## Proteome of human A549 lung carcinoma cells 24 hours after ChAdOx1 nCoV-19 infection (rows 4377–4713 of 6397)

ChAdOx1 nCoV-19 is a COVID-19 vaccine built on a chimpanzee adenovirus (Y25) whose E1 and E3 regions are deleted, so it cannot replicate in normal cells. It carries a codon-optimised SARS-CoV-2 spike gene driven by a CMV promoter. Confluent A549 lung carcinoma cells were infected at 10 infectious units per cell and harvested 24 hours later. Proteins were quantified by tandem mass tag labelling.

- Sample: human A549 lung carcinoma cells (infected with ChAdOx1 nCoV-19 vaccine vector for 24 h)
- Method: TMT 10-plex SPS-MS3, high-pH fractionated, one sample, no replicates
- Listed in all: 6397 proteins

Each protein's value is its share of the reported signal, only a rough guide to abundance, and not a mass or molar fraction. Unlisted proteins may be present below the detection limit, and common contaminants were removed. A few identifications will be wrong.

| rank | gene | protein name | share (ppm) |
| --- | --- | --- | --- |
| 4377 | ARSB | Arylsulfatase B | 32 |
| 4378 | GDAP2 | Ganglioside-induced differentiation-associated protein 2 | 32 |
| 4379 | CIB1 | Calcium and integrin-binding protein 1 | 32 |
| 4380 | RFFL | E3 ubiquitin-protein ligase rififylin | 32 |
| 4381 | CEP43 | Centrosomal protein 43 | 32 |
| 4382 | PRR3 | Proline-rich protein 3 | 32 |
| 4383 | SKA3 | Spindle and kinetochore-associated protein 3 | 32 |
| 4384 | CASP7 | Caspase-7 | 32 |
| 4385 | MAP2K7 | Dual specificity mitogen-activated protein kinase kinase 7 | 32 |
| 4386 | SPIN1 | Spindlin-1 | 32 |
| 4387 | CISD1 | CDGSH iron-sulfur domain-containing protein 1 | 32 |
| 4388 | BLTP1 | Bridge-like lipid transfer protein family member 1 | 32 |
| 4389 | VMA21 | Vacuolar ATPase assembly integral membrane protein VMA21 | 32 |
| 4390 | GPN1 | GPN-loop GTPase 1 | 32 |
| 4391 | NEDD9 | Enhancer of filamentation 1 | 32 |
| 4392 | COL5A2 | Collagen alpha-2(V) chain | 32 |
| 4393 | MED8 | Mediator of RNA polymerase II transcription subunit 8 | 32 |
| 4394 | REEP3 | Receptor expression-enhancing protein 3 | 32 |
| 4395 | ANKRD27 | Ankyrin repeat domain-containing protein 27 | 32 |
| 4396 | HECTD3 | E3 ubiquitin-protein ligase HECTD3 | 32 |
| 4397 | CCDC168 | Leucine-rich repeat transmembrane protein CCDC168 | 32 |
| 4398 | CHPF2 | Chondroitin sulfate glucuronyltransferase | 32 |
| 4399 | UBL5 | Ubiquitin-like protein 5 | 32 |
| 4400 | MAEA | E3 ubiquitin-protein transferase MAEA | 31 |
| 4401 | TUBB2A | Tubulin beta-2A chain | 31 |
| 4402 | RPP25 | Ribonuclease P protein subunit p25 | 31 |
| 4403 | AKAP10 | A-kinase anchor protein 10, mitochondrial | 31 |
| 4404 | YRDC | Threonylcarbamoyl-AMP synthase | 31 |
| 4405 | TARBP2 | RISC-loading complex subunit TARBP2 | 31 |
| 4406 | SUPT4H1 | Transcription elongation factor SPT4 | 31 |
| 4407 | IBA57 | Iron-sulfur cluster assembly factor IBA57, mitochondrial | 31 |
| 4408 | MT-ATP6 | ATP synthase F(0) complex subunit a | 31 |
| 4409 | INPP4A | Inositol polyphosphate-4-phosphatase type I A | 31 |
| 4410 | SPCS3 | Signal peptidase complex subunit 3 | 31 |
| 4411 | FBXW11 | F-box/WD repeat-containing protein 11 | 31 |
| 4412 | VPS26C | Vacuolar protein sorting-associated protein 26C | 31 |
| 4413 | ARPC5L | Actin-related protein 2/3 complex subunit 5-like protein | 31 |
| 4414 | UAP1L1 | UDP-N-acetylhexosamine pyrophosphorylase-like protein 1 | 31 |
| 4415 | DGAT1 | Diacylglycerol O-acyltransferase 1 | 31 |
| 4416 | DDAH1 | N(G),N(G)-dimethylarginine dimethylaminohydrolase 1 | 31 |
| 4417 | SIPA1 | Signal-induced proliferation-associated protein 1 | 31 |
| 4418 | WDR54 | WD repeat-containing protein 54 | 31 |
| 4419 | TENT4B | Terminal nucleotidyltransferase 4B | 31 |
| 4420 | SEPTIN8 | Septin-8 | 31 |
| 4421 | SFT2D3 | Vesicle transport protein SFT2C | 31 |
| 4422 | MARF1 | Meiosis regulator and mRNA stability factor 1 | 31 |
| 4423 | TNFRSF10A | Tumor necrosis factor receptor superfamily member 10A | 31 |
| 4424 | LIN37 | Protein lin-37 homolog | 31 |
| 4425 | GTF2H3 | General transcription factor IIH subunit 3 | 31 |
| 4426 | NOTCH3 | Neurogenic locus notch homolog protein 3 | 31 |
| 4427 | LENG1 | Leukocyte receptor cluster member 1 | 31 |
| 4428 | COMMD10 | COMM domain-containing protein 10 | 31 |
| 4429 | R3HDM1 | R3H domain-containing protein 1 | 31 |
| 4430 | ELP5 | Elongator complex protein 5 | 31 |
| 4431 | TOM1 | Target of Myb1 membrane trafficking protein | 31 |
| 4432 | CENPH | Centromere protein H | 31 |
| 4433 | KIF3C | Kinesin-like protein KIF3C | 31 |
| 4434 | PSMB10 | Proteasome subunit beta type-10 | 31 |
| 4435 | SPTY2D1 | Protein SPT2 homolog | 31 |
| 4436 | TDG | G/T mismatch-specific thymine DNA glycosylase | 31 |
| 4437 | GMEB2 | Glucocorticoid modulatory element-binding protein 2 | 31 |
| 4438 | GM2A | Ganglioside GM2 activator | 31 |
| 4439 | TXNDC15 | Thioredoxin domain-containing protein 15 | 31 |
| 4440 | WDR89 | WD repeat-containing protein 89 | 31 |
| 4441 | PAXBP1 | PAX3- and PAX7-binding protein 1 | 31 |
| 4442 | PSMG4 | Proteasome assembly chaperone 4 | 31 |
| 4443 | METTL2B | tRNA N(3)-cytidine methyltransferase METTL2B | 31 |
| 4444 | CRLF3 | Cytokine receptor-like factor 3 | 30 |
| 4445 | TRIML2 | Probable E3 ubiquitin-protein ligase TRIML2 | 30 |
| 4446 | C14orf119 | Uncharacterized protein C14orf119 | 30 |
| 4447 | DPP8 | Dipeptidyl peptidase 8 | 30 |
| 4448 | CASKIN2 | Caskin-2 | 30 |
| 4449 | KNL1 | Outer kinetochore KNL1 complex subunit KNL1 | 30 |
| 4450 | CPNE7 | Copine-7 | 30 |
| 4451 | ERCC1 | DNA excision repair protein ERCC-1 | 30 |
| 4452 | CXorf38 | Uncharacterized protein CXorf38 | 30 |
| 4453 | CHTF8 | Chromosome transmission fidelity protein 8 homolog | 30 |
| 4454 | PTTG1IP | Pituitary tumor-transforming gene 1 protein-interacting protein | 30 |
| 4455 | MTFMT | Methionyl-tRNA formyltransferase, mitochondrial | 30 |
| 4456 | DNAL1 | Dynein axonemal light chain 1 | 30 |
| 4457 | DNASE2 | Deoxyribonuclease-2-alpha | 30 |
| 4458 | SLC25A40 | Mitochondrial glutathione transporter SLC25A40 | 30 |
| 4459 | WDFY3 | WD repeat and FYVE domain-containing protein 3 | 30 |
| 4460 | MTMR9 | Myotubularin-related protein 9 | 30 |
| 4461 | DNAJC19 | Mitochondrial import inner membrane translocase subunit TIM14 | 30 |
| 4462 | CDC34 | Ubiquitin-conjugating enzyme E2 R1 | 30 |
| 4463 | CLCN7 | H(+)/Cl(-) exchange transporter 7 | 30 |
| 4464 | RAP2B | Ras-related protein Rap-2b | 30 |
| 4465 | PDK3 | [Pyruvate dehydrogenase (acetyl-transferring)] kinase isozyme 3, mitochondrial | 30 |
| 4466 | LRP1B | Low-density lipoprotein receptor-related protein 1B | 30 |
| 4467 | DDRGK1 | DDRGK domain-containing protein 1 | 30 |
| 4468 | CUEDC1 | CUE domain-containing protein 1 | 30 |
| 4469 | YIPF5 | Protein YIPF5 | 30 |
| 4470 | LAMP2 | Lysosome-associated membrane glycoprotein 2 | 30 |
| 4471 | TVP23C | Golgi apparatus membrane protein TVP23 homolog C | 30 |
| 4472 | IFT80 | Intraflagellar transport protein 80 homolog | 30 |
| 4473 | PBLD | Phenazine biosynthesis-like domain-containing protein | 30 |
| 4474 | POLG2 | DNA polymerase subunit gamma-2 | 30 |
| 4475 | KLHL11 | Kelch-like protein 11 | 30 |
| 4476 | KATNB1 | Katanin p80 WD40 repeat-containing subunit B1 | 30 |
| 4477 | TSR3 | 18S rRNA aminocarboxypropyltransferase | 30 |
| 4478 | ABHD11 | sn-1-specific diacylglycerol lipase ABHD11 | 30 |
| 4479 | ETNK1 | Ethanolamine kinase 1 | 30 |
| 4480 | TLK1 | Serine/threonine-protein kinase tousled-like 1 | 30 |
| 4481 | RAB24 | Ras-related protein Rab-24 | 30 |
| 4482 | CKMT1A | Creatine kinase U-type, mitochondrial | 30 |
| 4483 | WDR91 | WD repeat-containing protein 91 | 30 |
| 4484 | CDKN1B | Cyclin-dependent kinase inhibitor 1B | 30 |
| 4485 | RERE | Arginine-glutamic acid dipeptide repeats protein | 30 |
| 4486 | UBE3B | Ubiquitin-protein ligase E3B | 30 |
| 4487 | GTPBP6 | Putative GTP-binding protein 6 | 29 |
| 4488 | PTP4A2 | Protein tyrosine phosphatase type IVA 2 | 29 |
| 4489 | RANBP6 | Ran-binding protein 6 | 29 |
| 4490 | AMMECR1L | AMMECR1-like protein | 29 |
| 4491 | DPCD | Protein DPCD | 29 |
| 4492 | RCC1L | RCC1-like G exchanging factor-like protein | 29 |
| 4493 | RPS6KC1 | Ribosomal protein S6 kinase delta-1 | 29 |
| 4494 | CEP192 | Centrosomal protein of 192 kDa | 29 |
| 4495 | RAF1 | RAF proto-oncogene serine/threonine-protein kinase | 29 |
| 4496 | NDUFB1 | NADH dehydrogenase [ubiquinone] 1 beta subcomplex subunit 1 | 29 |
| 4497 | DNAAF2 | Protein kintoun | 29 |
| 4498 | SEMA4C | Semaphorin-4C | 29 |
| 4499 | ZNF512 | Zinc finger protein 512 | 29 |
| 4500 | CRELD1 | Protein disulfide isomerase CRELD1 | 29 |
| 4501 | TTC33 | Tetratricopeptide repeat protein 33 | 29 |
| 4502 | ADO | 2-aminoethanethiol dioxygenase | 29 |
| 4503 | ATG2B | Autophagy-related protein 2 homolog B | 29 |
| 4504 | ATN1 | Atrophin-1 | 29 |
| 4505 | DHODH | Dihydroorotate dehydrogenase (quinone), mitochondrial | 29 |
| 4506 | RTTN | Rotatin | 29 |
| 4507 | MED10 | Mediator of RNA polymerase II transcription subunit 10 | 29 |
| 4508 | GIGYF1 | GRB10-interacting GYF protein 1 | 29 |
| 4509 | TRAF3IP1 | TRAF3-interacting protein 1 | 29 |
| 4510 | EIF2AK4 | eIF-2-alpha kinase GCN2 | 29 |
| 4511 | CRADD | Death domain-containing protein CRADD | 29 |
| 4512 | EYA3 | Protein phosphatase EYA3 | 29 |
| 4513 | SELENOF | Selenoprotein F | 29 |
| 4514 | MT-ND5 | NADH-ubiquinone oxidoreductase chain 5 | 29 |
| 4515 | CYBA | Cytochrome b-245 light chain | 29 |
| 4516 | LYSMD2 | LysM and putative peptidoglycan-binding domain-containing protein 2 | 29 |
| 4517 | COL7A1 | Collagen alpha-1(VII) chain | 29 |
| 4518 | ACOT8 | Acyl-coenzyme A thioesterase 8 | 29 |
| 4519 | AR | Androgen receptor | 29 |
| 4520 | NSUN4 | 5-cytosine rRNA methyltransferase NSUN4 | 29 |
| 4521 | UQCRQ | Cytochrome b-c1 complex subunit 8 | 29 |
| 4522 | SARM1 | NAD(+) hydrolase SARM1 | 29 |
| 4523 | GNPDA2 | Glucosamine-6-phosphate deaminase 2 | 29 |
| 4524 | LMTK2 | Serine/threonine-protein kinase LMTK2 | 29 |
| 4525 | PHACTR2 | Phosphatase and actin regulator 2 | 29 |
| 4526 | PHF23 | PHD finger protein 23 | 28 |
| 4527 | ATP5F1D | ATP synthase F(1) complex subunit delta, mitochondrial | 28 |
| 4528 | CAPN7 | Calpain-7 | 28 |
| 4529 | ARL15 | ADP-ribosylation factor-like protein 15 | 28 |
| 4530 | UCKL1 | Uridine-cytidine kinase-like 1 | 28 |
| 4531 | BNIP1 | Vesicle transport protein SEC20 | 28 |
| 4532 | FRG1 | Protein FRG1 | 28 |
| 4533 | KMT2B | Histone-lysine N-methyltransferase 2B | 28 |
| 4534 | CUEDC2 | CUE domain-containing protein 2 | 28 |
| 4535 | NRAS | GTPase NRas | 28 |
| 4536 | NUDT18 | 8-oxo-dGDP phosphatase NUDT18 | 28 |
| 4537 | IRS1 | Insulin receptor substrate 1 | 28 |
| 4538 | RAD51 | DNA repair protein RAD51 homolog 1 | 28 |
| 4539 | AKAP11 | A-kinase anchor protein 11 | 28 |
| 4540 | PPP1R16A | Protein phosphatase 1 regulatory subunit 16A | 28 |
| 4541 | MCRS1 | Microspherule protein 1 | 28 |
| 4542 | RSPRY1 | RING finger and SPRY domain-containing protein 1 | 28 |
| 4543 | MIB1 | E3 ubiquitin-protein ligase MIB1 | 28 |
| 4544 | GPR107 | Protein GPR107 | 28 |
| 4545 | MED18 | Mediator of RNA polymerase II transcription subunit 18 | 28 |
| 4546 | PDE3A | cGMP-inhibited 3',5'-cyclic phosphodiesterase 3A | 28 |
| 4547 | USP22 | Ubiquitin carboxyl-terminal hydrolase 22 | 28 |
| 4548 | CWC27 | Spliceosome-associated protein CWC27 homolog | 28 |
| 4549 | WDSUB1 | WD repeat, SAM and U-box domain-containing protein 1 | 28 |
| 4550 | KIF7 | Kinesin-like protein KIF7 | 28 |
| 4551 | TGFBR2 | TGF-beta receptor type-2 | 28 |
| 4552 | D2HGDH | D-2-hydroxyglutarate dehydrogenase, mitochondrial | 28 |
| 4553 | EDRF1 | Erythroid differentiation-related factor 1 | 28 |
| 4554 | FBXO17 | F-box only protein 17 | 28 |
| 4555 | CWC25 | Pre-mRNA-splicing factor CWC25 homolog | 28 |
| 4556 | METTL15 | 12S rRNA N(4)-cytidine methyltransferase METTL15 | 28 |
| 4557 | CYB5B | Cytochrome b5 type B | 28 |
| 4558 | UBXN6 | UBX domain-containing protein 6 | 28 |
| 4559 | KIAA0319L | Dyslexia-associated protein KIAA0319-like protein | 28 |
| 4560 | TRIM24 | Transcription intermediary factor 1-alpha | 28 |
| 4561 | RGS20 | Regulator of G-protein signaling 20 | 28 |
| 4562 | THUMPD2 | U6 snRNA (guanine-N(2))-methyltransferase THUMPD2 | 28 |
| 4563 | ARID4A | AT-rich interactive domain-containing protein 4A | 28 |
| 4564 | SNX18 | Sorting nexin-18 | 28 |
| 4565 | HSCB | Iron-sulfur cluster co-chaperone protein HscB | 28 |
| 4566 | TRAPPC2 | Trafficking protein particle complex subunit 2 | 28 |
| 4567 | MID1IP1 | Mid1-interacting protein 1 | 28 |
| 4568 | KIFAP3 | Kinesin-associated protein 3 | 28 |
| 4569 | PTOV1 | Prostate tumor-overexpressed gene 1 protein | 28 |
| 4570 | MAPKAPK3 | MAP kinase-activated protein kinase 3 | 28 |
| 4571 | MPC2 | Mitochondrial pyruvate carrier 2 | 28 |
| 4572 | ERO1B | ERO1-like protein beta | 27 |
| 4573 | NEO1 | Neogenin | 27 |
| 4574 | ALKBH1 | Nucleic acid dioxygenase ALKBH1 | 27 |
| 4575 | PRAME | Melanoma antigen preferentially expressed in tumors | 27 |
| 4576 | RHBDF2 | Inactive rhomboid protein 2 | 27 |
| 4577 | CBX4 | E3 SUMO-protein ligase CBX4 | 27 |
| 4578 | NUDT16 | U8 snoRNA-decapping enzyme | 27 |
| 4579 | MAOA | Amine oxidase [flavin-containing] A | 27 |
| 4580 | KCTD15 | BTB/POZ domain-containing protein KCTD15 | 27 |
| 4581 | SLC35F6 | Solute carrier family 35 member F6 | 27 |
| 4582 | HSD17B7 | 3-keto-steroid reductase/17-beta-hydroxysteroid dehydrogenase 7 | 27 |
| 4583 | DTNB | Dystrobrevin beta | 27 |
| 4584 | HINT3 | Adenosine 5'-monophosphoramidase HINT3 | 27 |
| 4585 | RHOC | Rho-related GTP-binding protein RhoC | 27 |
| 4586 | ABRACL | Costars family protein ABRACL | 27 |
| 4587 | ALAD | Delta-aminolevulinic acid dehydratase | 27 |
| 4588 | ULK3 | Serine/threonine-protein kinase ULK3 | 27 |
| 4589 | LSM1 | U6 snRNA-associated Sm-like protein LSm1 | 27 |
| 4590 | MRPS16 | Small ribosomal subunit protein bS16m | 27 |
| 4591 | KBTBD2 | Kelch repeat and BTB domain-containing protein 2 | 27 |
| 4592 | PCMTD1 | Protein-L-isoaspartate O-methyltransferase domain-containing protein 1 | 27 |
| 4593 | N4BP1 | NEDD4-binding protein 1 | 27 |
| 4594 | KLC4 | Kinesin light chain 4 | 27 |
| 4595 | TAMM41 | Phosphatidate cytidylyltransferase, mitochondrial | 27 |
| 4596 | TNFAIP8 | Tumor necrosis factor alpha-induced protein 8 | 27 |
| 4597 | CISD3 | CDGSH iron-sulfur domain-containing protein 3, mitochondrial | 27 |
| 4598 | BAG1 | BAG family molecular chaperone regulator 1 | 27 |
| 4599 | MED22 | Mediator of RNA polymerase II transcription subunit 22 | 27 |
| 4600 | NDRG2 | Protein NDRG2 | 27 |
| 4601 | VAMP8 | Vesicle-associated membrane protein 8 | 27 |
| 4602 | FLCN | Folliculin | 27 |
| 4603 | ATP5F1E | ATP synthase F(1) complex subunit epsilon, mitochondrial | 27 |
| 4604 | FAS | Tumor necrosis factor receptor superfamily member 6 | 27 |
| 4605 | POLD4 | DNA polymerase delta subunit 4 | 27 |
| 4606 | SEMA4B | Semaphorin-4B | 27 |
| 4607 | ZNF277 | Zinc finger protein 277 | 27 |
| 4608 | MTERF4 | Transcription termination factor 4, mitochondrial | 27 |
| 4609 | NTHL1 | Endonuclease III-like protein 1 | 27 |
| 4610 | PAFAH2 | Platelet-activating factor acetylhydrolase 2, cytoplasmic | 27 |
| 4611 | GATB | Glutamyl-tRNA(Gln) amidotransferase subunit B, mitochondrial | 27 |
| 4612 | ANAPC10 | Anaphase-promoting complex subunit 10 | 27 |
| 4613 | ZNF444 | Zinc finger protein 444 | 27 |
| 4614 | TAF1 | Transcription initiation factor TFIID subunit 1 | 27 |
| 4615 | MACROD1 | ADP-ribose glycohydrolase MACROD1 | 27 |
| 4616 | ITGA1 | Integrin alpha-1 | 27 |
| 4617 | ATP8B1 | Phospholipid-transporting ATPase IC | 27 |
| 4618 | NAA40 | N-alpha-acetyltransferase 40 | 27 |
| 4619 | DGKH | Diacylglycerol kinase eta | 27 |
| 4620 | LRCH4 | Leucine-rich repeat and calponin homology domain-containing protein 4 | 27 |
| 4621 | YIPF4 | Protein YIPF4 | 26 |
| 4622 | TIMM17A | Mitochondrial import inner membrane translocase subunit Tim17-A | 26 |
| 4623 | CLDN1 | Claudin-1 | 26 |
| 4624 | AFAP1L2 | Actin filament-associated protein 1-like 2 | 26 |
| 4625 | ANKRD54 | Ankyrin repeat domain-containing protein 54 | 26 |
| 4626 | DERL2 | Derlin-2 | 26 |
| 4627 | HAVCR1 | Hepatitis A virus cellular receptor 1 | 26 |
| 4628 | GOLT1B | Vesicle transport protein GOT1B | 26 |
| 4629 | BCAS3 | BCAS3 microtubule associated cell migration factor | 26 |
| 4630 | RING1 | E3 ubiquitin-protein ligase RING1 | 26 |
| 4631 | DNTTIP1 | Deoxynucleotidyltransferase terminal-interacting protein 1 | 26 |
| 4632 | PRUNE1 | Exopolyphosphatase PRUNE1 | 26 |
| 4633 | RFX5 | DNA-binding protein RFX5 | 26 |
| 4634 | S100A2 | Protein S100-A2 | 26 |
| 4635 | CMC2 | COX assembly mitochondrial protein 2 homolog | 26 |
| 4636 | TAX1BP3 | Tax1-binding protein 3 | 26 |
| 4637 | USF2 | Upstream stimulatory factor 2 | 26 |
| 4638 | RAB8B | Ras-related protein Rab-8B | 26 |
| 4639 | PDE4B | 3',5'-cyclic-AMP phosphodiesterase 4B | 26 |
| 4640 | CXXC1 | CXXC-type zinc finger protein 1 | 26 |
| 4641 | ANKRD16 | Ankyrin repeat domain-containing protein 16 | 26 |
| 4642 | STK32C | Serine/threonine-protein kinase 32C | 26 |
| 4643 | CASP2 | Caspase-2 | 26 |
| 4644 | AAMDC | Mth938 domain-containing protein | 26 |
| 4645 | SERPINI1 | Neuroserpin | 26 |
| 4646 | TAGLN3 | Transgelin-3 | 26 |
| 4647 | MAPRE3 | Microtubule-associated protein RP/EB family member 3 | 26 |
| 4648 | NT5C3B | 7-methylguanosine phosphate-specific 5'-nucleotidase | 26 |
| 4649 | NPEPL1 | Probable aminopeptidase NPEPL1 | 26 |
| 4650 | PDCL | Phosducin-like protein | 26 |
| 4651 | MIOS | GATOR2 complex protein MIOS | 26 |
| 4652 | TRIM9 | E3 ubiquitin-protein ligase TRIM9 | 26 |
| 4653 | CTU1 | Cytoplasmic tRNA 2-thiolation protein 1 | 26 |
| 4654 | SIN3B | Paired amphipathic helix protein Sin3b | 26 |
| 4655 | MTHFSD | Methenyltetrahydrofolate synthase domain-containing protein | 26 |
| 4656 | OSTM1 | Osteopetrosis-associated transmembrane protein 1 | 26 |
| 4657 | TRIM4 | E3 ubiquitin-protein ligase TRIM4 | 26 |
| 4658 | COL4A2 | Collagen alpha-2(IV) chain | 26 |
| 4659 | UTP23 | rRNA-processing protein UTP23 homolog | 26 |
| 4660 | TCIRG1 | V-type proton ATPase 116 kDa subunit a 3 | 26 |
| 4661 | WAC | WW domain-containing adapter protein with coiled-coil | 26 |
| 4662 | RNASEH2A | Ribonuclease H2 subunit A | 26 |
| 4663 | ZBTB7A | Zinc finger and BTB domain-containing protein 7A | 26 |
| 4664 | CENPU | Centromere protein U | 26 |
| 4665 | C6orf89 | Bombesin receptor-activated protein C6orf89 | 26 |
| 4666 | TENM3 | Teneurin-3 | 26 |
| 4667 | ZGPAT | Zinc finger CCCH-type with G patch domain-containing protein | 26 |
| 4668 | MIER1 | Mesoderm induction early response protein 1 | 26 |
| 4669 | ATF7IP | Activating transcription factor 7-interacting protein 1 | 26 |
| 4670 | LRATD2 | Protein LRATD2 | 26 |
| 4671 | RELL1 | RELT-like protein 1 | 26 |
| 4672 | PHAF1 | Phagosome assembly factor 1 | 26 |
| 4673 | DHRS7B | Dehydrogenase/reductase SDR family member 7B | 26 |
| 4674 | TAPBP | Tapasin | 26 |
| 4675 | TMED8 | Protein TMED8 | 26 |
| 4676 | ARL14EP | ARL14 effector protein | 26 |
| 4677 | COL18A1 | Collagen alpha-1(XVIII) chain | 26 |
| 4678 | LRP5 | Low-density lipoprotein receptor-related protein 5 | 26 |
| 4679 | PRKACB | cAMP-dependent protein kinase catalytic subunit beta | 26 |
| 4680 | TEPSIN | AP-4 complex accessory subunit Tepsin | 26 |
| 4681 | GTF2A2 | Transcription initiation factor IIA subunit 2 | 26 |
| 4682 | ZFYVE9 | Zinc finger FYVE domain-containing protein 9 | 26 |
| 4683 | LRRC58 | Leucine-rich repeat-containing protein 58 | 26 |
| 4684 | ANKRD2 | Ankyrin repeat domain-containing protein 2 | 26 |
| 4685 | NHEJ1 | Non-homologous end-joining factor 1 | 26 |
| 4686 | CRELD2 | Protein disulfide isomerase CRELD2 | 26 |
| 4687 | RIN2 | Ras and Rab interactor 2 | 25 |
| 4688 | FRMD8 | FERM domain-containing protein 8 | 25 |
| 4689 | DENND1A | DENN domain-containing protein 1A | 25 |
| 4690 | COMMD5 | COMM domain-containing protein 5 | 25 |
| 4691 | MGAT1 | Alpha-1,3-mannosyl-glycoprotein 2-beta-N-acetylglucosaminyltransferase | 25 |
| 4692 | GHDC | GH3 domain-containing protein | 25 |
| 4693 | LRCH1 | Leucine-rich repeat and calponin homology domain-containing protein 1 | 25 |
| 4694 | PAIP2 | Polyadenylate-binding protein-interacting protein 2 | 25 |
| 4695 | RPS4Y1 | Small ribosomal subunit protein eS4, Y isoform 1 | 25 |
| 4696 | BOLA3 | BolA-like protein 3 | 25 |
| 4697 | JADE1 | Protein Jade-1 | 25 |
| 4698 | CAMKK2 | Calcium/calmodulin-dependent protein kinase kinase 2 | 25 |
| 4699 | RIC1 | Guanine nucleotide exchange factor subunit RIC1 | 25 |
| 4700 | CHML | Rab proteins geranylgeranyltransferase component A 2 | 25 |
| 4701 | A1CF | APOBEC1 complementation factor | 25 |
| 4702 | TMLHE | Trimethyllysine dioxygenase, mitochondrial | 25 |
| 4703 | FBH1 | F-box DNA helicase 1 | 25 |
| 4704 | TECPR2 | Tectonin beta-propeller repeat-containing protein 2 | 25 |
| 4705 | NUBPL | Iron-sulfur cluster transfer protein NUBPL | 25 |
| 4706 | AMFR | E3 ubiquitin-protein ligase AMFR | 25 |
| 4707 | GPATCH1 | G patch domain-containing protein 1 | 25 |
| 4708 | ANKS3 | Ankyrin repeat and SAM domain-containing protein 3 | 25 |
| 4709 | MOCS2 | Molybdopterin synthase catalytic subunit | 25 |
| 4710 | NEU1 | Sialidase-1 | 25 |
| 4711 | HOMER1 | Homer protein homolog 1 | 25 |
| 4712 | SNX14 | Sorting nexin-14 | 25 |
| 4713 | NSMCE4A | Non-structural maintenance of chromosomes element 4 homolog A | 25 |